TCDM_01863 Sodium stibogluconate resistance protein, Trypanosoma cruzi

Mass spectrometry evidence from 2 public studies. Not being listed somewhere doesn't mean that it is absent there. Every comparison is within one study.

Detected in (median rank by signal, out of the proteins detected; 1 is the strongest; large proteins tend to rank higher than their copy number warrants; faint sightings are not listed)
- cultured cells — rank 1300 of 3400 (2 studies, 1000 to 1700)
- cultured cells (Trypanosoma cruzi with Rattus norvegicus) — rank 1900 of 3100 (1 study)

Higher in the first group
- metacyclic trypomastigotes vs epimastigotes [Trypanosoma cruzi Sylvio X10 metacyclic trypomastigotes purified from culture vs Trypanosoma cruzi Sylvio X10 epimastigotes from axenic culture]: 3.1x (n=4)
- cell-derived trypomastigotes vs epimastigotes [Trypanosoma cruzi Sylvio X10 cell culture-derived trypomastigotes from infected H9-C2 cardiomyocyte cultures vs Trypanosoma cruzi Sylvio X10 epimastigotes from axenic culture]: 1.3x (n=4)